# TBA – Tubulin alpha chain, Salmo salar

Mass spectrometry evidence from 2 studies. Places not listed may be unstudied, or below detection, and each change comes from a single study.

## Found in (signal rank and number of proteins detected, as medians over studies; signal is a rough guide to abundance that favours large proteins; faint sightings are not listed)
* skin mucus [no. 35 of 860 (1 study)]
* telencephalon [no. 230 of 9700 (1 study)]
* medulla oblongata [no. 510 of 9100 (1 study)]
* optic tectum [no. 550 of 9400 (1 study)]
* pituitary gland [no. 720 of 9400 (1 study)]
* cerebellum [no. 710 of 9300 (1 study)]